**OJ1191_G08.29-1 Delta-12 oleate desaturase, Oryza sativa**

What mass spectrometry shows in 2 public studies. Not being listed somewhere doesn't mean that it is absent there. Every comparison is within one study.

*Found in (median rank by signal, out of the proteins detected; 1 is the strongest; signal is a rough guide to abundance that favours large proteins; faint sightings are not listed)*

cultured cells: #1200 of 1900 (1 study)
seed: #3300 of 6000 (1 study)
leaf: #5300 of 7800 (1 study)

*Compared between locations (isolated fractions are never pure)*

seed vs leaf [Oryza sativa]: 1.8× higher (n=3)